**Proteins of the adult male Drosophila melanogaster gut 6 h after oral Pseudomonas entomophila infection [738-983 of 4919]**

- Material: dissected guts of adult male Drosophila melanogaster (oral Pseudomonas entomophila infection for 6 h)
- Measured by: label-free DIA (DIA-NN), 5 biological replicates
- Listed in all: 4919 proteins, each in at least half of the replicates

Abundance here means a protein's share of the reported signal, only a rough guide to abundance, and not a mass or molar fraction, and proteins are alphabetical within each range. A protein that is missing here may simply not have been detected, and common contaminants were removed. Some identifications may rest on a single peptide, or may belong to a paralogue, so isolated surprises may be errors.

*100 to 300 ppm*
- ABCB7 (ATP binding cassette subfamily B member 7, isoform A) [Q9W0C5]
- ACC (Acetyl-CoA carboxylase) [A1Z784]
- Acox57D-d (Acyl-coenzyme A oxidase) [Q9W2G8]
- Acsx5 (RE54693p) [Q9VGC5]
- Adgf-A (Adenosine deaminase) [Q9VVK5]
- Adi1 (Acireductone dioxygenase) [Q6AWN0]
- Afg3l2 (AFG3 like matrix AAA peptidase subunit 2, isoform A) [Q8T4G5]
- AhcyL1 (Adenosylhomocysteinase-like 1) [Q9VZX9]
- AhcyL2/AhcyL1 (Adenosylhomocysteinase-like 2) [P50245]
- AlaRS (Alanine--tRNA ligase, cytoplasmic) [Q9VLM8]
- ALiX (ALG-2 interacting protein X) [Q9VB05]
- Alp2 (Alkaline phosphatase) [Q9W274]
- AMPdeam (AMP deaminase) [X2JEY5]
- Amph (Endophilin-A) [Q7KLE5]
- Amy-p/Amy-d (Alpha-amylase A) [P08144]
- anon-WO0118547.268 (Uncharacterized protein, isoform C) [A0A0S0WGR0]
- anon-WO0118547.398 (LD45254p) [Q9V9U3]
- anon-WO0140519.208 (LD45181p) [Q9VFD1]
- anon-WO02059370.13 (Carboxypeptidase) [Q9VDT5]
- Aprt (Adenine phosphoribosyltransferase) [P12426]
- Apt1 (Palmitoyl-protein hydrolase) [M9PEW1]
- Arc42 (Short-chain specific acyl-CoA dehydrogenase, mitochondrial) [Q9VDT1]
- Argl (Argininosuccinate lyase, isoform B) [Q9VLG9]
- AsnRS (Asparagine--tRNA ligase) [Q9V434]
- ATP6AP2 (ATPase H(+)-transporting accessory protein 2) [Q9VHG4]
- Bacc (Bacchus) [Q9VQF7]
- bai (Transmembrane emp24 domain-containing protein bai) [Q8SXY6]
- BcDNA:GH18955 (GH18955p) [Q9W310]
- BcDNA:RH27395 (Uncharacterized protein, isoform O) [A0A0B4K897]
- Bet1 (Blocked early in transport 1, isoform A) [Q9VVX6]
- beta'COP (Coatomer subunit beta') [O62621]
- betaCOP (Coatomer subunit beta) [P45437]
- bor (ATPase family AAA domain-containing protein 3A homolog) [Q9VEX6]
- BP1015 (DUF753 domain-containing protein) [Q2PE19]
- BVR (TA01656p1) [Q9VH72]
- CaMKII (Calcium/calmodulin-dependent protein kinase type II alpha chain) [Q00168]
- Cand1 (Cullin-associated NEDD8-dissociated protein 1) [Q9VKY2]
- CCT1 (T-complex protein 1 subunit alpha) [P12613]
- CCT3 (T-complex protein 1 subunit gamma) [P48605]
- CCT7 (T-complex protein 1 subunit eta) [Q9VHL2]
- Cdc42 (Cdc42 homolog) [P40793]
- CG10727 (Uncharacterized protein, isoform A) [Q9VRR3]
- CG32795 (Transmembrane protein 120 homolog) [Q9U1M2]
- CG3760 (Protein CDV3 homolog) [Q8MMC4]
- CG9132 (NECAP-like protein CG9132) [Q9VXB0]
- Cisd (CDGSH iron-sulfur domain protein) [Q9VAM6]
- clu (Protein clueless) [A1ZAB5]
- Cmpk (UMP-CMP kinase) [Q9VBI2]
- cora (Protein 4.1 homolog) [Q9V8R9]
- COX6B (Cytochrome c oxidase subunit) [Q9VWD1]
- cpa (F-actin-capping protein subunit alpha) [Q9W2N0]
- cpb (F-actin-capping protein subunit beta) [P48603]
- CRAT (Carnitine O-Acetyl-Transferase, isoform A) [Q9VI16]
- CREG (Cellular repressor of E1A-stimulated genes, isoform A) [Q9VEK7]
- CT16355 (RE59088p) [Q9VKX6]
- CT19744 (Uncharacterized protein, isoform B) [A0A0B4K6I6]
- Cyp12a5 (Probable cytochrome P450 12a5, mitochondrial) [Q9VE01]
- Cyp28a5 (Probable cytochrome P450 28a5) [Q9V419]
- Cyp4g1 (Cytochrome P450 4g1) [Q9V3S0]
- Cyt-c1L (Cytochrome c1, heme protein, mitochondrial) [Q9VAM8]
- dare (NADPH:adrenodoxin oxidoreductase, mitochondrial) [Q9V3T9]
- Dbct (Dihydrolipoamide acetyltransferase component of pyruvate dehydrogenase complex) [Q9VXY3]
- Dhc64C (Dynein heavy chain, cytoplasmic) [P37276]
- Dmel\CG10300 (CRAL-TRIO domain-containing protein) [Q9VCJ2]
- Dmel\CG10527 (Farnesoic acid O-methyl transferase domain-containing protein) [Q9W2M4]
- Dmel\CG10912 (GH07575p) [Q7K1H9]
- Dmel\CG11594 (FGGY carbohydrate kinase domain-containing protein) [Q9VZJ8]
- Dmel\CG1208 (Uncharacterized protein, isoform C) [A8JQU1]
- Dmel\CG13887 (Endoplasmic reticulum transmembrane protein) [Q9W0M4]
- Dmel\CG14615 (RE68036p) [Q9VR51]
- Dmel\CG1635 (LD44914p) [Q95TK5]
- Dmel\CG2065 (NADP-retinol dehydrogenase) [A1Z729]
- Dmel\CG30376 (AT13886p) [Q7JQU6]
- Dmel\CG3164 (Uncharacterized protein, isoform H) [M9PBX3]
- Dmel\CG33127 (IP10114p) [Q86B58]
- Dmel\CG34220 (Chitin-binding type-2 domain-containing protein) [A8DY89]
- Dmel\CG3625 (GH04039p) [Q9VPN0]
- Dmel\CG4752 (FI03324p) [Q9W247]
- Dmel\CG5023 (GH21596p) [Q9I7J0]
- Dmel\CG5335 (Galectin) [A1ZBB1]
- Dmel\CG5554 (Thioredoxin-related transmembrane protein 1) [A0A0B4LHC9]
- Dmel\CG5946 (NADH-cytochrome b5 reductase) [X2JGK6]
- Dmel\CG5986 (Replication stress response regulator SDE2) [Q9VCE2]
- Dmel\CG6118 (Uncharacterized protein, isoform C) [A8JR16]
- Dmel\CG6891 (Coactosin-like protein) [Q9VWQ7]
- Dmel\CG6908 (Uncharacterized protein, isoform A) [Q9VGJ6]
- Dmel\CG7231 (Uncharacterized protein, isoform E) [Q9VLU9]
- Dmel\CG7556 (GH07340p) [Q9VWL4]
- Dmel\CG8132 (omega-amidase) [Q9VHE4]
- Dmel\CG8839 (LD05247p) [Q7K2E1]
- Dmel\CG8888 (GH26015p) [Q7K3N4]
- Dmel\CG9839 (LD40589p) [Q9VHL1]
- Dmel\CG9953 (Serine protease K12H4.7) [Q9VS02]
- dmGlut (Dietary and metabolic glutamate transporter) [Q9VKC9]
- dnaK (Chaperone protein DnaK) [Q1IF59] from Pseudomonas entomophila
- dSpb1 (Putative rRNA methyltransferase) [Q9VXK5]
- eca (Transmembrane emp24 domain-containing protein eca) [Q9I7K5]
- EG:22E5.5 (SD06560p) [Q960D4]
- eIF1A (Eukaryotic translation initiation factor 4C) [Q9VEA1]
- eIF3b (Eukaryotic translation initiation factor 3 subunit B) [Q0E940]
- eIF3d1 (Eukaryotic translation initiation factor 3 subunit D-1) [Q9VCK0]
- eIF3e (Eukaryotic translation initiation factor 3 subunit E) [O77410]
- eIF3g1 (Eukaryotic translation initiation factor 3 subunit G-1) [Q9W4X7]
- eIF3l (Eukaryotic translation initiation factor 3 subunit L) [Q9VTU4]
- eIF4B (Eukaryotic initiation factor 4B) [Q7PLL3]
- eIF4G1 (Eukaryotic translation initiation factor 4G1, isoform B) [A8DZ29]
- eRF3 (Eukaryotic translation release factor 3, isoform A) [Q9VK85]
- Etf-QO (Electron transfer flavoprotein-ubiquinone oxidoreductase) [Q7JWF1]
- Fas2 (Fasciclin-2) [P34082]
- Fdx1 (Adrenodoxin-like protein 1, mitochondrial) [P37193]
- Fib (rRNA 2'-O-methyltransferase fibrillarin) [Q9W1V3]
- Fkbp12 (Peptidyl-prolyl cis-trans isomerase Fkbp12) [P48375]
- g (AP-3 complex subunit delta) [P54362]
- Galphao/Galphai/Galphas (G protein alpha o subunit) [P16378]
- Galt (Probable galactose-1-phosphate uridylyltransferase) [Q9VMA2]
- gammaCOP (Coatomer subunit gamma) [Q8I0G5]
- Gar1 (H/ACA ribonucleoprotein complex subunit 1) [Q7KVQ0]
- GCS2beta (Glucosidase 2 subunit beta) [Q9VJD1]
- Gfat2 (Glutamine--fructose-6-phosphate transaminase (isomerizing)) [Q9VAW3]
- Gk1 (Glycerol kinase) [Q9W0U0]
- Gk2 (Glycerol kinase) [Q9W095]
- Gmppb (Mannose-1-phosphate guanylyltransferase catalytic subunit beta) [Q7JZB4]
- GstD2 (Glutathione S-transferase D2) [Q9VG98]
- hdly (Hadley, isoform B) [A8JR58]
- Hmu (Adipocyte plasma membrane-associated protein Hemomucin) [Q9VB46]
- HspB8 (RE23625p) [Q8IQW5]
- Hykk (Hydroxylysine kinase) [Q9VJ68]
- Idgf6 (Imaginal disk growth factor 6) [Q23997]
- ilvC (Ketol-acid reductoisomerase (NADP(+))) [Q1I4R5] from Pseudomonas entomophila
- Imp (IGF-II mRNA-binding protein, isoform L) [M9NF14]
- Indy (Protein I'm not dead yet) [Q9VVT2]
- JhI-26 (Juvenile hormone-inducible protein 26) [Q7K0P0]
- JYalpha (Sodium/potassium-transporting ATPase subunit alpha) [A8QI34]
- Kdsr (3-dehydrosphinganine reductase) [Q9VBU5]
- kermit (GH21964p) [Q7JX82]
- Kyat (FI04487p) [Q8SXC2]
- L2HGDH (L-2-hydroxyglutarate dehydrogenase, mitochondrial) [Q9VJ28]
- Lam (Lamin Dm0) [P08928]
- LanA (Laminin subunit alpha) [Q00174]
- LanB2 (Laminin subunit gamma-1) [P15215]
- Letm1 (Mitochondrial proton/calcium exchanger protein) [P91927]
- LeuRS (Leucine--tRNA ligase) [Q9VQR8]
- Lon (Lon protease homolog, mitochondrial) [Q7KUT2]
- Lpin (Phosphatidate phosphatase) [Q8SXP0]
- Marc (FI02892p) [A1Z803]
- mbf1 (Multiprotein bridging factor 1, isoform E) [M9PFR6]
- Mdr49 (Multidrug resistance protein homolog 49) [Q00449]
- Mdr50 (ABC-type xenobiotic transporter) [Q5BI62]
- Mecr (Enoyl-[acyl-carrier-protein] reductase, mitochondrial) [Q9V6U9]
- Mlc1 (Myosin light chain alkali) [P06742]
- mod (DNA-binding protein modulo) [P13469]
- mRpL1 (Large ribosomal subunit protein uL1m) [Q9VHT5]
- mRpS18A (Large ribosomal subunit protein mL66) [Q9VHQ0]
- Mtch (LD43650p) [Q9V3Y4]
- mtSSB (Single-stranded DNA-binding protein, mitochondrial) [P54622]
- mys (Integrin beta-PS) [P11584]
- Naxe (NAD(P)H-hydrate epimerase) [Q9W2Y3]
- ND-13B (NADH dehydrogenase (Ubiquinone) 13 kDa B subunit) [Q9VTB4]
- ND-19 (NADH dehydrogenase [ubiquinone] 1 alpha subcomplex subunit 8) [Q9W125]
- ND-24 (NADH dehydrogenase (Ubiquinone) 24 kDa subunit, isoform A) [Q9VX36]
- ND-B14 (NADH dehydrogenase [ubiquinone] 1 alpha subcomplex subunit 6) [Q7JZK1]
- ND-B14.7 (NADH dehydrogenase [ubiquinone] 1 alpha subcomplex subunit 11) [Q7JYH3]
- ND-B22 (NADH dehydrogenase [ubiquinone] 1 beta subcomplex subunit 9) [Q9VJZ4]
- ND-MLRQ (GEO09626p1) [Q8SYJ2]
- nebu (HL01062p) [Q9VU17]
- Nt5b (5' nucleotidase B, isoform G) [Q9VWV5]
- Oatp33Ea (Solute carrier organic anion transporter family member) [Q9VK84]
- Oatp33Eb (Organic anion transporting polypeptide 33Eb) [Q9VK82]
- ome (Venom dipeptidyl peptidase 4) [A2RVG6]
- Osbp (Oxysterol-binding protein) [Q9VC05]
- Ost48 (Dolichyl-diphosphooligosaccharide--protein glycosyltransferase 48 kDa subunit) [Q24319]
- Ostgamma (GH11935p) [Q8SY53]
- p38b (Mitogen-activated protein kinase p38b) [O61443]
- P5cr-2 (Pyrroline-5-carboxylate reductase) [Q9VEJ3]
- Paics (Bifunctional phosphoribosylaminoimidazole carboxylase/phosphoribosylaminoimidazole succinocarboxamide synthetase) [Q9I7S8]
- Pfas (Phosphoribosylformylglycinamidine synthase) [P35421]
- Pfk (ATP-dependent 6-phosphofructokinase) [P52034]
- Pgls (Probable 6-phosphogluconolactonase) [Q9VZ64]
- Pka-R2 (cAMP-dependent protein kinase type II regulatory subunit) [P81900]
- pnut (Protein peanut) [P40797]
- Pp2A-29B (Serine/threonine-protein phosphatase PP2A 65 kDa regulatory subunit) [P36179]
- Prosbeta4 (Proteasome subunit beta) [Q9VJJ0]
- Prosbeta6 (Proteasome subunit beta type-1) [P40304]
- prtp (Thioredoxin domain-containing protein 5 homolog) [Q9VYV3]
- Prx2540-2 (Peroxiredoxin 2540-2) [Q7JX87]
- ps (RNA-binding protein Pasilla) [A0A0B4KGY6]
- pug (C-1-tetrahydrofolate synthase, cytoplasmic) [O96553]
- Q9VKZ7_DROME (Nicalin) [Q9VKZ7]
- Rab2 (Ras-related protein Rab-2) [O18333]
- Rab5 (Ras-related protein Rab5) [Q9V3I2]
- Rab7 (Ras-related protein Rab7) [O76742]
- Rae1 (Protein Rae1) [Q9W2E7]
- Rala (Ras-related protein Ral-a) [P48555]
- Rap1 (Ras-related protein Rap1) [P08645]
- Rbp1 (RNA-binding protein 1) [Q02427]
- REG (LD45860p) [Q9V3P3]
- RhoL (Ras-like GTP-binding protein RhoL) [Q24192]
- Rpi (Ribose-5-phosphate isomerase) [Q8MLS2]
- RpL40 (Ubiquitin-ribosomal protein eL40 fusion protein) [P18101]
- rplA (Large ribosomal subunit protein uL1) [Q1IFX6] from Pseudomonas entomophila
- rplC (Large ribosomal subunit protein uL3) [Q1IFW6] from Pseudomonas entomophila
- rplQ (Large ribosomal subunit protein bL17) [Q1IFU0] from Pseudomonas entomophila
- rplS (Large ribosomal subunit protein bL19) [Q1I5Z1] from Pseudomonas entomophila
- rplY (Large ribosomal subunit protein bL25) [Q1IEY7] from Pseudomonas entomophila
- rpmB (Large ribosomal subunit protein bL28) [Q1I2U5] from Pseudomonas entomophila
- Rpn1 (26S proteasome non-ATPase regulatory subunit 2) [Q9VW54]
- Rpn3 (Probable 26S proteasome non-ATPase regulatory subunit 3) [P25161]
- Rpn5 (GH11341p) [Q9V3Z4]
- Rpn9 (26S proteasome non-ATPase regulatory subunit 13) [Q7KMP8]
- rpsG (Small ribosomal subunit protein uS7) [Q1IFX0] from Pseudomonas entomophila
- rpsI (Small ribosomal subunit protein uS9) [Q1I597] from Pseudomonas entomophila
- rpsK (Small ribosomal subunit protein uS11) [Q1IFU3] from Pseudomonas entomophila
- rpsL (Small ribosomal subunit protein uS12) [Q1IFX1] from Pseudomonas entomophila
- rpsN (Small ribosomal subunit protein uS14) [Q1IFV3] from Pseudomonas entomophila
- rpsP (Small ribosomal subunit protein bS16) [Q1I5Y8] from Pseudomonas entomophila
- rpsR (Small ribosomal subunit protein bS18) [Q1I462] from Pseudomonas entomophila
- Rpt4 (Regulatory particle triple-A ATPase 4) [Q9W414]
- Scot (Succinyl-CoA:3-ketoacid-coenzyme A transferase, mitochondrial) [Q9W058]
- Sec23 (Protein transport protein SEC23) [A0A0B4K5Z8]
- Sec24CD (Secretory 24CD, isoform C) [M9PC99]
- Sec63 (RE14391p) [Q9VS57]
- Sfxn1-3 (Sideroflexin-1-3) [Q9VN13]
- shi (Dynamin) [P27619]
- shv (DnaJ homolog shv) [Q9VPQ2]
- SmE (Probable small nuclear ribonucleoprotein E) [Q9VLV5]
- Snx1 (FI18122p1) [Q9VQQ6]
- Srlp (LP03547p) [Q9VG69]
- Srp72 (Signal recognition particle subunit SRP72) [Q9VDK7]
- Ssb-c31a (RNA polymerase II transcriptional coactivator) [Q9VLR5]
- Stip1 (Stress-induced-phosphoprotein 1) [Q9VPN5]
- Su(P) (Prostaglandin E synthase 2) [Q9V420]
- sucC (Succinate--CoA ligase [ADP-forming] subunit beta) [Q1I7L3] from Pseudomonas entomophila
- Syp (Syncrip, isoform Q) [A0A0B4KHI4]
- Taf2 (Transcription initiation factor TFIID subunit 2) [Q24325]
- Tep4 (Thioester-containing protein 4, isoform C) [M9PDR0]
- TFAM (Mitochondrial transcription factor A, isoform B) [Q86BR8]
- Trx2 (Thioredoxin-2) [Q9V429]
- Tsp42Eb (Tetraspanin) [Q7K2V7]
- TyrRS (Tyrosine--tRNA ligase) [Q9VV60]
- UQCR-14 (Cytochrome b-c1 complex subunit 7) [Q9VXI6]
- ValRS (Valine--tRNA ligase) [A0A0B4KF06]
- veli (Protein lin-7 homolog) [Q8IMT8]
- VhaAC45 (V-type proton ATPase subunit S1) [Q7JR49]
- vig2 (Vig2, isoform B) [Q9VBX3]
- Wbp2 (WW domain binding protein 2, isoform E) [Q9VU19]
- whd (Carnitine O-palmitoyltransferase) [Q9V3K9]